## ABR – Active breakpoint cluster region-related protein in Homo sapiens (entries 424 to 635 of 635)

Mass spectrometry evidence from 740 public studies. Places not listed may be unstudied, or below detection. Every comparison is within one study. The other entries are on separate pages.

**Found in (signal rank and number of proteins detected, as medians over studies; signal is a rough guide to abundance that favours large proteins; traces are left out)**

  fibroblasts (Homo sapiens with Human betaherpesvirus 5)	rank 3800 of 6900 (1 study)
  OE33 cells	rank 3400 of 5500 (1 study)
  Caco-2 cells	rank 3600 of 6000 (4 studies, 2700 to 5000)
  induced hepatocytes	rank 3600 of 5900 (1 study)
  MDA-MB-231-LM2 cells	rank 3500 of 5600 (1 study)
  liver	rank 3400 of 5100 (3 studies, 3000 to 4600)
  LNCaP cells	rank 3800 of 6400 (4 studies, 2800 to 4300)
  HCT-15 cells	rank 3500 of 5400 (1 study)
  tumor pericytes	rank 3600 of 5600 (1 study)
  peripheral blood AML blasts	rank 3600 of 5500 (1 study)
  T-REx-293 cells	rank 4000 of 7100 (2 studies, 3400 to 4700)
  MDA-MB-468 cells	rank 4500 of 8800 (2 studies, 4500 to 4600)
  EBC-1 cells	rank 4100 of 7100 (1 study)
  HaCaT cells	rank 4500 of 8400 (3 studies, 2800 to 4800)
  AML blasts	rank 3700 of 5800 (2 studies, 3100 to 4300)
  mobilized peripheral blood CD34+ cells	rank 4400 of 8300 (1 study)
  Calu-3 cells	rank 4200 of 7400 (2 studies, 3500 to 4900)
  U2OS cells	rank 4200 of 7400 (7 studies, 2300 to 5500)
  jejunal enteroids	rank 4000 of 6700 (1 study)
  medulloblastoma	rank 4400 of 8200 (1 study)
  HFF-1 cells	rank 3600 of 5400 (3 studies, 2500 to 3700)
  kidney tubules	rank 3500 of 5000 (1 study)
  cultured cancer cells	rank 4500 of 8300 (1 study)
  stem cell-derived cerebral organoids	rank 3700 of 5600 (1 study)
  LPS141 cells	rank 4500 of 8200 (1 study)
  kidney	rank 4000 of 6400 (1 study)
  medulloblastoma tumor	rank 4500 of 8300 (1 study)
  HepG2 cells	rank 4500 of 8200 (7 studies, 2000 to 5600)
  HAP1 cells	rank 4200 of 7100 (9 studies, middle half 3400 to 4700)
  leukemic stem/progenitor cells	rank 4500 of 7800 (1 study)
  ME-1 cells	rank 3900 of 5800 (1 study)
  exocrine pancreas	rank 4200 of 6700 (1 study)
  QBI-293 cells	rank 4300 of 7000 (1 study)
  HMC3 cells	rank 4700 of 8200 (1 study)
  A2780 cells	rank 4500 of 7600 (2 studies, 3600 to 5400)
  skin tumor	rank 4200 of 6500 (1 study)
  jejunal mucosa	rank 4200 of 6400 (1 study)
  SKOV3-IP1 cells	rank 4200 of 6300 (1 study)
  jejunal enterocytes	rank 4200 of 6200 (1 study)
  HEK293T cells	rank 4600 of 7500 (12 studies, middle half 3900 to 4800)
  induced pluripotent stem cells	rank 4700 of 7800 (4 studies, 2800 to 5400)
  hepatic stellate cells	rank 4300 of 6400 (1 study)
  liver sinusoidal endothelial cells	rank 4400 of 6800 (1 study)
  trophectoderm-like cells	rank 5000 of 8600 (1 study)
  LP-1 cells	rank 4900 of 8100 (1 study)
  OV81.2 cells	rank 4700 of 7200 (1 study)
  SK-N-BE(2) cells	rank 4900 of 7600 (1 study)
  293T cells	rank 5000 of 7600 (1 study)
  A431 cells	rank 5200 of 8000 (2 studies, 5000 to 5400)
  293T cells (Homo sapiens with Severe acute respiratory syndrome coronavirus 2)	rank 5100 of 7600 (1 study)
  ovarian tumor	rank 5200 of 7700 (2 studies, 4200 to 6200)
  head and neck squamous cell carcinoma tumor	rank 5800 of 9200 (1 study)
  D283 Med cells	rank 6000 of 9600 (1 study)

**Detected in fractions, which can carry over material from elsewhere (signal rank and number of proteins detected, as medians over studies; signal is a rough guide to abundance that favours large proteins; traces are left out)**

  angular gyrus, sarkosyl-insoluble fraction	rank 250 of 7500 (1 study)
  cerebral cortex, insoluble fraction	rank 120 of 1200 (1 study)
  cerebral cortex, sarkosyl-insoluble fraction	rank 190 of 1800 (1 study)
  brain, sarkosyl-insoluble fraction	rank 250 of 2500 (1 study)
  frontal cortex, sarkosyl-insoluble fraction	rank 240 of 2100 (1 study)
  cerebral cortex, synaptoneurosomes	rank 520 of 5400 (1 study)
  brain white matter, myelin	rank 510 of 4600 (1 study)
  spinal cord, synaptoneurosomes	rank 690 of 5500 (1 study)
  angular gyrus, Sarkosyl-soluble fraction	rank 790 of 4000 (1 study)
  amniotic fluid, extracellular vesicles	rank 890 of 3400 (1 study)
  fibroblasts, cytosol (Homo sapiens with Murine respirovirus)	rank 1200 of 5900 (1 study)
  fibroblasts, cytosol	rank 1200 of 6100 (1 study)
  cerebral cortex, microvessels	rank 1300 of 6100 (1 study)
  fibroblasts, organelles	rank 1900 of 6700 (1 study)
  fibroblasts, organelles (Homo sapiens with Murine respirovirus)	rank 1900 of 6700 (1 study)

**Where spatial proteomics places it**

  cytosol (UniProt gives cell projection and dendritic spine)	U2OS cells, HFFF2 cells, HEK293 cells, iPSC-CMs, A549 cells

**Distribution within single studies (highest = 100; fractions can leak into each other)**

  kidney cancer cell lines 100, thyroid cancer cells 91, large intestine cancer cell lines 73, central nervous system cancer cell lines 65, down to autonomic ganglia cancer cell lines 27
  MCF7 cells 100, LCC2 cells 64, HCC1937 cells 59, BT-549 cells 56, down to SK-BR-3 cells 35
  HCC1143 cells 100, MCF7 cells 88, BT-20 cells 80, MDA-MB-157 cells 75, down to CAL-51 cells 48
  foreskin fibroblasts 100, embryoid bodies 75, induced pluripotent stem cells 32
  HT-29 cells 100, RKO cells 77, induced pluripotent stem cells 30
  foreskin fibroblasts 100, embryoid bodies 90, embryonic stem cells 55
  foreskin fibroblasts 100, embryoid bodies 75, embryonic stem cells 45
  MV4-11 cells 100, OCI-AML2 cells 63, MOLM-13 cells 62, PL-21 cells 60, down to RS4;11 cells 12
  A375 cells 100, SK-MEL-1 cells 67, RPMI-7951 cells 53, SK-MEL-3 cells 53, down to G-361 cells 29
  MN-60 cells 100, TALL-104 cells 77, CCRF-HSB-2 cells 60, CCRF-SB cells 54, down to NALM-6 cells 6
  fractions of trophectoderm stem cells: extracellular vesicles 100, whole 34
  RPE1 cells 100, HCT116 cells 43, U2OS cells 27, HEK293T cells 23
  SNU-387 cells 100, HLF cells 88, PH5CH hepatocytes 61, HLE cells 50, down to Huh7 cells 2
  MCF7 cells 100, SK-MEL-147 cells 87, BLM cells 71, NCI-H2030 cells 64, down to A431 cells 28
  PANC-1 cells 100, AsPC-1 cells 72, Panc 10.05 cells 38, HPAC cells 35, down to SW1990 cells 21
  A549 cells 100, GAMG cells 64, LNCaP cells 32, MCF7 cells 31, down to K562 cells 2
  SNU-387 cells 100, PH5CM-LTb1 cells 96, HLF cells 88, PH5CH-LTm cells 77, down to Huh7 cells 2
  JHOC-5 cells 100, KURAMOCHI cells 57, SK-OV-3 cells 36, A2780 cells 35, down to ES-2 cells 34
  fractions of neural stem cells: cytosol 100, whole 90, nucleus 37
  NOMO-1 cells 100, K562 cells 29, MOLM-16 cells 15
  fractions of MDA-MB-231 cells: motile vesicles 100, small extracellular vesicles 79, blebbisomes 77, large extracellular vesicles 34

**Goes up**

  22Rv1 prostate cancer cells vs benign RWPE-1 cells, both in MEM, in human 22Rv1 prostate cancer cells vs human RWPE-1 benign prostate epithelial cells: 1.5-fold (n=3)
  doxycycline-induced EWSR1-FLI1 knockdown vs untreated, in human A673 Ewing sarcoma cells with doxycycline-inducible EWSR1-FLI1 shRNA: 1.8-fold (n=3)
  SARS-CoV-2 infection (24 h) vs mock, in human Calu-3 cells: 1.6-fold (n=3)
  hESC-macrophage engraftment vs no macrophages, day 3, in engineered cardiac microtissues from human embryonic stem cell-derived cardiomyocytes and fibroblasts: 1.6-fold (n=7)
  day 70 vs day 0 of differentiation, in human cerebral organoids derived from stem cells: 1.5-fold (n=4)
  day 120 vs day 0 of differentiation, in human cerebral organoids derived from stem cells: 1.6-fold (n=4)
  cortical organoids (IDMA medium) vs undifferentiated iPSCs, in 10-week cortical organoids differentiated from human induced pluripotent stem cells vs human induced pluripotent stem cells (UCLiOO017-A-1 line): 22-fold (n=3)
  cortical organoids (BrainPhys medium) vs undifferentiated iPSCs, in 10-week cortical organoids differentiated from human induced pluripotent stem cells vs human induced pluripotent stem cells (UCLiOO017-A-1 line): 12-fold (n=3)
  14 days of differentiation (PBS) vs undifferentiated, in human neural stem cells differentiated in culture for 14 days vs human neural stem cells in culture: 2-fold (n=3)
  embryoid bodies vs iPSCs, in embryoid bodies differentiated from human hi12 iPSCs vs human hi12 induced pluripotent stem cells: 2.3-fold (n=3)
  embryoid body differentiation vs undifferentiated stem cells, in embryoid bodies differentiated from human H9 embryonic stem cells vs human H9 embryonic stem cells: 1.6-fold (n=3)
  embryoid body differentiation vs undifferentiated stem cells, in embryoid bodies differentiated from human HS980 embryonic stem cells vs human HS980 embryonic stem cells: 1.7-fold (n=3)
  neoplastic parenchyma vs histologically healthy acinar parenchyma, in microdissected parenchymal regions of pancreas from pancreatic ductal adenocarcinoma patients: 2.3-fold (n=9)
  YRDC knockdown vs control knockdown, both in high threonine medium, in human GSC456 glioblastoma stem cells: 1.4-fold (n=4)
  chronic heat stress 39 °C for 4 days vs 37 °C, Hsp90α knockout, in human HEK293T cells: 1.5-fold (n=3)
  induced hepatocytes vs iPSCs, both control, in induced hepatocytes differentiated from human iPSCs in culture vs human induced pluripotent stem cells: quantified only in iHep control (n=5)
  Ngn2-induced neurons (18 days) vs hiPSCs, in human hiPSC-derived Ngn2-induced neurons vs human hiPSCs: 25-fold (n=2)
  day 1 vs day 0 of neuronal differentiation, in H9 human embryonic stem cells differentiating into induced neurons by NGN2 induction: 1.3-fold (n=2)
  day 2 vs day 0 of neuronal differentiation, in H9 human embryonic stem cells differentiating into induced neurons by NGN2 induction: 2-fold (n=2)
  day 4 vs day 0 of neuronal differentiation, in H9 human embryonic stem cells differentiating into induced neurons by NGN2 induction: 2-fold (n=2)
  day 6 vs day 0 of neuronal differentiation, in H9 human embryonic stem cells differentiating into induced neurons by NGN2 induction: 2.7-fold (n=2); this study has 3 more such comparisons
  9 days of differentiation vs undifferentiated iPSCs, in human iPSC-derived NGN2-induced glial-free excitatory neurons (igNeurons) differentiated from iPSCs: 3.7-fold (n=3)
  day 40 neurons vs undifferentiated iPSCs, in human iPSC-derived NGN2-induced glial-free excitatory neurons (igNeurons) differentiated from iPSCs: 4.5-fold (n=3)
  day 7 of neuronal induction vs undifferentiated iPSCs, in human iPSC-derived cells carrying doxycycline-inducible NGN2, cultured feeder-free: 5.5-fold (n=3)
  day 14 of neuronal induction vs undifferentiated iPSCs, in human iPSC-derived cells carrying doxycycline-inducible NGN2, cultured feeder-free: 6.6-fold (n=3)
  day 60 vs day 5 of maturation, wild type, in human iPSC-derived cardiomyocytes: 7.6-fold (n=3)
  day 60 vs day 5 of maturation, cTnC D65A mutant, in human iPSC-derived cardiomyocytes: 2.6-fold (n=3)
  day 17 of differentiation vs day 0, in human induced pluripotent stem cells differentiated into keratinocytes in culture: 2-fold (n=5)
  day 3 of neuronal differentiation vs undifferentiated iPSCs, in human KOLF2.1J iPSCs differentiated into neurons in culture: 2.9-fold (n=5)
  day 7 of neuronal differentiation vs undifferentiated iPSCs, in human KOLF2.1J iPSCs differentiated into neurons in culture: 3.3-fold (n=5)
  day 10 of neuronal differentiation vs undifferentiated iPSCs, in human KOLF2.1J iPSCs differentiated into neurons in culture: 3.9-fold (n=5)
  day 14 of neuronal differentiation vs undifferentiated iPSCs, in human KOLF2.1J iPSCs differentiated into neurons in culture: 3.9-fold (n=5); this study has 2 more such comparisons
  chronic BRAF-inhibitor resistant vs parental, both DMSO-treated, in human K029A melanoma cells: 1.6-fold (n=3)
  differentiation day 4 (96 h) vs proliferating myoblasts (day -1), in immortalized human KM155C25 skeletal muscle satellite cells: 1.4-fold (n=3)
  day 15 of differentiation vs day 0, wild type, in human LUHMES cells differentiated towards neurons in culture: quantified only in WT day 15 (n=3)
  transformed M1B26 cells vs MCF10A cells, in FACS-sorted green-labelled human M1B26 cells (transformed MCF10A derivative) vs FACS-sorted red-labelled human MCF10A breast epithelial cells: 1.5-fold (n=5)
  TGF-β1 (10 days) vs untreated, in human MCF10A cells: 1.8-fold (n=2)
  MDA-MB-231 triple-negative breast cancer cells vs non-tumorigenic MCF-10A cells, in human MDA-MB-231 breast cancer cells vs human MCF-10A breast epithelial cells: 2.4-fold (n=9)
  radioresistant vs parental (radiosensitive), in human MDA-MB-231 triple-negative breast cancer cells: 1.8-fold (n=3)
  doxycycline-induced EWSR1-FLI1 knockdown vs untreated, in human MHH-ES-1 Ewing sarcoma cells with doxycycline-inducible EWSR1-FLI1 shRNA: 1.8-fold (n=3)
  PC3 prostate cancer cells vs benign RWPE-1 cells, both in MEM, in human PC3 prostate cancer cells vs human RWPE-1 benign prostate epithelial cells: 2.5-fold (n=3)
  doxycycline-induced EWSR1-FLI1 knockdown vs untreated, in human RD-ES Ewing sarcoma cells with doxycycline-inducible EWSR1-FLI1 shRNA: 1.7-fold (n=3)
  day 18 vs day 0 of neuronal induction, 2D culture, in human ReNcell neural stem cells differentiated into neurons: 1.4-fold (n=2)
  heterozygous USP7 knockout vs wild type, undifferentiated, in human SH-SY5Y neuroblastoma cells: 1.6-fold (n=3)
  FT671 vs DMSO, undifferentiated, in human SH-SY5Y neuroblastoma cells: 3.1-fold (n=3)
  8 days vs 0 min of differentiation, in human pluripotent stem cells differentiating into cerebral organoids: 1.7-fold (n=4)
  MZ1-resistant vs parental, in human SUM159 breast cancer cells: 2.4-fold (n=4)
  SW620 vs SW480 cells, in human SW620 colorectal adenocarcinoma cells vs human SW480 colorectal adenocarcinoma cells: 1.6-fold (n=3)
  PMA-differentiated M0 macrophages vs undifferentiated THP-1 monocytes, in PMA-differentiated human THP-1 macrophages vs human THP-1 cells: 1.6-fold (n=3)
  temozolomide for 6 days vs untreated, in human U251 glioblastoma cells under continuous temozolomide treatment: 1.7-fold (n=5)

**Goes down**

  thalidomide-degrader-resistant vs parental, in human A1847 ovarian cancer cells: 1.6-fold (n=4)
  EBV infection (2 days) vs uninfected, in primary B cells isolated from human peripheral blood and cultured: 1.3-fold (n=3)
  adipogenic differentiation (14 days) vs undifferentiated, in human bone marrow-derived mesenchymal stromal cells expanded in culture: quantified only in MSC (n=5)
  c9+FTLD-TDP vs healthy control, in brain tissue from human donors: 1.7-fold (n=10)
  DZNep vs vehicle, SARS-CoV infected, in primary normal human bronchial epithelial cells (NHBE) grown in culture: 1.7-fold (n=6)
  48 h after BCR stimulation vs before stimulation, in primary chronic lymphocytic leukemia B cells from peripheral blood of patients, cultured ex vivo: 1.6-fold (n=6)
  96 h after BCR stimulation vs before stimulation, in primary chronic lymphocytic leukemia B cells from peripheral blood of patients, cultured ex vivo: 2-fold (n=6)
  STM METTL3 inhibitor vs DMSO, in cultured human cells: 1.4-fold (n=4)
  30 days of differentiation vs undifferentiated stem cells, in human neocortex-derived neuroepithelial stem cell cultures: 1.8-fold (n=3)
  60 days of differentiation vs undifferentiated stem cells, in human neocortex-derived neuroepithelial stem cell cultures: 2-fold (n=3)
  STIL vs FOXJ1-negative epithelium, in laser-microdissected epithelial cells from human fallopian tube lesions and high-grade serous carcinoma: 1.6-fold (n=8)
  invasive carcinoma vs FOXJ1-negative epithelium, in laser-microdissected epithelial cells from human fallopian tube lesions and high-grade serous carcinoma: 2.4-fold (n=6)
  5 µM FRB56 vs untreated, in patient-derived GNS166 glioma stem cells cultured as adherent neural stem cell cultures: 1.5-fold (n=4)
  hypoxia (1% O2, 1 week) vs normoxia (21% O2), in human HEK293 wild-type cells: 1.5-fold (n=3)
  venetoclax-azacitidine resistant subline vs parental, in human HL-60 acute myeloid leukemia cells: 1.6-fold (n=4)
  CD44 siRNA knockdown vs control, in human Hs578T breast cancer cells: 1.5-fold (n=3)
  NCGC-6782 (1 µM, 24 h) vs DMSO, in human HT-1080 cells: 1.6-fold (n=4)
  iPSC 201B7 vs parental dermal fibroblasts, in human induced pluripotent stem cells 201B7 vs human dermal fibroblasts HDF1388 in culture: quantified only in Fibroblasts (n=3)
  aneurysm tissue without thrombus vs control aorta, in infrarenal abdominal aorta tissue from human adults: 2.2-fold (n=5)
  day 7 of differentiation vs day 0 iPSCs, in human Ff-I01 iPSCs differentiated into hepatocyte-like cells in 2D culture: 1.4-fold (n=3)
  day 11 of differentiation vs day 0 iPSCs, in human Ff-I01 iPSCs differentiated into hepatocyte-like cells in 2D culture: 1.7-fold (n=3)
  CTL019 CAR-T cells (3 days) vs no CAR-T cells, non-targeting control, in human JeKo-1 mantle cell lymphoma cells with CRISPR activation: 1.9-fold (n=3)
  interferon gamma (M1 polarisation) vs M-CSF-only control, in surface proteins of human monocyte-derived macrophages differentiated in culture from CD14+ blood monocytes: 1.9-fold (n=2)
  day 10 vs day 1 of differentiation, without IGF1, in primary human myotubes differentiated in culture from skeletal muscle myoblasts in serum-free medium: 1.8-fold (n=4)
  day 10 vs day 1 of differentiation, with IGF1, in primary human myotubes differentiated in culture from skeletal muscle myoblasts in serum-free medium: 1.6-fold (n=4)
  5 uM brequinar (24 h) vs DMSO, in human PaTu-8902 pancreatic cancer cells: 1.3-fold (n=3)
  5 uM brequinar (7 days) vs DMSO, in human PaTu-8902 pancreatic cancer cells: 1.5-fold (n=3)
  retinoic acid (7 days) vs vehicle, in human SH-SY5Y neuroblastoma cells: quantified only in vehicle 7 d (n=3)
  differentiated vs undifferentiated, wild type, in human SH-SY5Y neuroblastoma cells: 1.8-fold (n=3)
  differentiation for 10 days vs undifferentiated, wild type, in human SH-SY5Y neuroblastoma cells: 1.8-fold (n=3)
  chronic vs acute stimulation at day 8, in in vitro stimulated primary human T cells: 2.4-fold (n=3)
  DON vs untreated, in human U1 promonocytic cells latently infected with HIV-1: 1.3-fold (n=3)

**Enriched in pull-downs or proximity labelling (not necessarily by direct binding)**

  CAR-BirA BioID vs control construct, in streptavidin pull-downs from human 16HBE bronchial epithelial cells: quantified only in CAR-BirA (n=4)
  StcE E447D pull-down vs unenriched lysate, in StcE E447D mucin pull-downs from human Capan-2 pancreatic cancer cell lysate vs human Capan-2 pancreatic cancer cell lysate: 16-fold (n=3)
  RNPS1 C-terminal deletion-TurboID vs NLS-TurboID control, in streptavidin pull-downs of biotinylated proteins from human HEK293 Flp-In T-REx cells expressing FLAG-TurboID constructs: quantified only in RNPS1 DelC (n=4)
  RNPS1 RRM-TurboID vs NLS-TurboID control, in streptavidin pull-downs of biotinylated proteins from human HEK293 Flp-In T-REx cells expressing FLAG-TurboID constructs: quantified only in RNPS1 RRM (n=4)
  TurboID-SCAPER pull-down vs untagged cells, both with combretastatin A4, in streptavidin pull-downs of biotinylated proteins from human Flp-In T-REx HEK293 cells: 2.5-fold (n=2)
  PSMC2-BirA* pull-down vs BirA* alone, in streptavidin pull-downs from human HEK293T (Flp-In T-REx 293) cells with tetracycline-induced expression of the biotin ligase BirA*, grown with biotin: 4.5-fold (n=4)
  BirA-KINDLIN3 vs wild type, both with biotin, in streptavidin pull-downs from human NB4 promyelocytic leukemia cells differentiated with ATRA for 7 days: 3.7-fold (n=3)
  BirA*-KRasG12V pull-down vs BirA* alone, cells on plastic dishes, in streptavidin pull-downs from a human pancreatic cell line (KP4, Suit-2 or h6c7) expressing BirA* constructs: 2.3-fold (n=3)

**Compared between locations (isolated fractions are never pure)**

  density fraction 4 (endo-lysosomal-enriched EVs) vs fraction 1 (plasma membrane-enriched EVs), in extracellular vesicles isolated by density gradient from postmortem brain tissue of individuals with Alzheimer's disease: 1.9-fold higher (n=8)
  immune-enriched vs tumor-enriched cellular neighborhood, in archival FFPE triple-negative breast cancer tissue, laser-microdissected cellular neighborhoods: 3.7-fold higher (n=4)
  nucleus vs cytosol, resting cells, in Homo sapiens CD4+ T cells: 3-fold lower (n=3)
  membrane/organelle fraction vs cytosol, resting cells, in Homo sapiens CD4+ T cells: 2.6-fold lower (n=3)
  fibroblasts vs iPSCs, in Homo sapiens: 3.1-fold higher (n=3)
  foreskin fibroblasts vs H9 embryonic stem cells, in Homo sapiens: 1.8-fold higher (n=3)
  foreskin fibroblasts vs HS980 embryonic stem cells, in Homo sapiens: 2.2-fold higher (n=3)
  HCT116 vs HCT15 cells, both with BSA vehicle, in Homo sapiens: 1.7-fold higher (n=6)
  HepG2 cells vs PH5CH hepatocytes, in Homo sapiens: 2.3-fold lower (n=3)
  HT-29 cells vs iPSCs, in Homo sapiens: 3.4-fold higher (n=3)
  HUVECs vs iPSCs, in Homo sapiens: 2.6-fold higher (n=3)
  neurites vs somata, wild-type ZNF804A, in Homo sapiens iPSC-derived cortical neurons: 1.7-fold higher (n=5)
  30,000 g pellet vs 10,000 g pellet, in extracellular vesicles from conditioned medium of human Jurkat cells: 1.8-fold higher (n=3)
  100,000 g pellet vs 10,000 g pellet, in extracellular vesicles from conditioned medium of human Jurkat cells: 2.6-fold higher (n=3)
  KURAMOCHI vs OVSAHO cells, in Homo sapiens: quantified only in KURAMOCHI (n=6)
  KURAMOCHI vs NIHOVCAR3 cells, in Homo sapiens: quantified only in KURAMOCHI (n=6)
  KURAMOCHI vs CAOV3 cells, in Homo sapiens: 3.3-fold higher (n=6)
  nucleus vs whole cell input, in human neural stem cells: 2.4-fold lower (n=4)
  nucleus vs cytosol, in human neural stem cells: 2.8-fold lower (n=4)
  islets vs exocrine tissue, non-pregnant, in Homo sapiens: 2.8-fold higher (n=6)
  RKO cells vs iPSCs, in Homo sapiens: 2.5-fold higher (n=3)
  large extracellular vesicles vs cell lysate, in human SW480 colorectal cancer cells: quantified only in SW480 lEV (n=3)
  small extracellular vesicles vs cell lysate, in human SW620 colorectal cancer cells: quantified only in SW620 sEV (n=3)
  extracellular vesicles vs whole cell lysate, in Homo sapiens trophectoderm stem cells: 3.1-fold higher (n=6)

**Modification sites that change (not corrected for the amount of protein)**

  S632 phosphorylation (Q12979): vvDD-IL2 vaccinia virus infection vs mock, in human PANC-1 pancreatic carcinoma cells: 1.7-fold lower (n=4)
  S72 phosphorylation (Q12979): 30 min anti-IgM stimulation vs unstimulated, both with DMSO solvent, in human BL-2 Burkitt lymphoma cells: 1.4-fold lower (n=2)
  S72 phosphorylation (Q12979): 10% serum (10 min) vs untreated, in human cardiac myocytes (HCM) in culture: 44-fold lower (n=4)
  S72 phosphorylation (Q12979): 10% serum (10 min) vs untreated, in human ML-1 cells: 1.9-fold lower (n=4)
  S72 phosphorylation (Q12979): DYRK1B-SFB overexpression (doxycycline, 36 h) vs DYRK1B control line, in human RPE1 epithelial cells: 1.9-fold higher (n=2)
  S72 phosphorylation (Q12979): 4 days vs 0 min of differentiation, in human pluripotent stem cells differentiating into cerebral organoids: 1.9-fold higher (n=4)
  S72 phosphorylation (Q12979): 8 days vs 0 min of differentiation, in human pluripotent stem cells differentiating into cerebral organoids: 2.5-fold higher (n=4)
  T74 phosphorylation (Q12979): 10% serum (10 min) vs untreated, in human ML-1 cells: 17-fold higher (n=4)